Title: A0A0K8R549, NADH dehydrogenase [ubiquinone] iron-sulfur protein 5, Ixodes ricinus

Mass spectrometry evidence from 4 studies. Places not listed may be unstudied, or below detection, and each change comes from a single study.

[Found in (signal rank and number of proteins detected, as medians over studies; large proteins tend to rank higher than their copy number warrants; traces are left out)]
* hemocytes	#90 of 220 (1 study)
* midgut	#160 of 430 (3 studies, 93 to 180)

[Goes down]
* midgut of adult female Ixodes ricinus ticks | 11 days after detachment vs unfed | 2× (n=3)